## STT3B – Dolichyl-diphosphooligosaccharide--protein glycosyltransferase subunit STT3B in Oryza sativa

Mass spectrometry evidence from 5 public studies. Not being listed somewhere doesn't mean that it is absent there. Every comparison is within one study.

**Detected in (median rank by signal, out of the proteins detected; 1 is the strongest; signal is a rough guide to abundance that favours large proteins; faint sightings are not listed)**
- seed; #1300 of 6000 (1 study)
- leaf (Oryza sativa with Magnaporthe oryzae); #920 of 2300 (1 study)
- leaf; #1900 of 6800 (4 studies, 1200 to 2900)
- shoot (Oryza sativa with Rhizoctonia solani); #2500 of 4300 (1 study)
- shoot; #2500 of 4300 (1 study)